ahcY, adenosylhomocysteinase in Haloferax volcanii

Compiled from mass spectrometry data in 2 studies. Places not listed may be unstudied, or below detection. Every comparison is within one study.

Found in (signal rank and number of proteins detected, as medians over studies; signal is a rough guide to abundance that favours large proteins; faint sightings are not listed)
- cultured cells — no. 400 of 2200 (1 study)

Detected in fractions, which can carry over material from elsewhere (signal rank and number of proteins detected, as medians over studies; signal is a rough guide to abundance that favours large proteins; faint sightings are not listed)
- cultured cells, soluble fraction — no. 210 of 2200 (1 study)
- cultured cells, membranes — no. 390 of 2200 (1 study)